**wdfy-2 WD repeat and FYVE domain-containing protein 2, Caenorhabditis elegans [Q18964]**

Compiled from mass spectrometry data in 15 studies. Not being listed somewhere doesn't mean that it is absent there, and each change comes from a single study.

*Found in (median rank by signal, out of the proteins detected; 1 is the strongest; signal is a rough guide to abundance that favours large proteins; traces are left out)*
• whole animal | rank 2400 of 5000 (3 studies, 1800 to 3300)
• young adult | rank 2500 of 5200 (2 studies, 2100 to 2900)
• whole organism | rank 2600 of 4500 (3 studies, 2600 to 2700)
• whole body | rank 3100 of 5200 (5 studies, 2300 to 3500)
• L4 larva | rank 3400 of 6000 (1 study)

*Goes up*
• day 15 vs day 1 of adulthood, wild type — whole adult C. elegans worms — 1.6x (n=4)
• 200 µg/mL silica nanoparticles vs water mock control — whole 4-day-old adult Caenorhabditis elegans EG1285 unc-47p::GFP GABAergic reporter worms — 1.6x (n=6)